Streptomyces coelicolor SCO4768 (Two-component regulator)

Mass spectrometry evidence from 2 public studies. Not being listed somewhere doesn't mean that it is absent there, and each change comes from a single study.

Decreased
  mycelium of Streptomyces coelicolor M1152 from batch fermentations vs mycelium of Streptomyces coelicolor M145 from batch fermentations | M1152 vs M145 at 33 h after inoculation | quantified only in M145 33 h (n=3)
  Streptomyces coelicolor colonies grown on SFM agar | strain 2H1A vs wild type | 2-fold (n=3)
  Streptomyces coelicolor colonies grown on SFM agar | strain 2H1I vs wild type | quantified only in Wild type (n=3)
  Streptomyces coelicolor colonies grown on SFM agar | strain 8H1B vs wild type | 1.8-fold (n=3)
  Streptomyces coelicolor colonies grown on SFM agar | strain 9H1B vs wild type | 1.8-fold (n=3)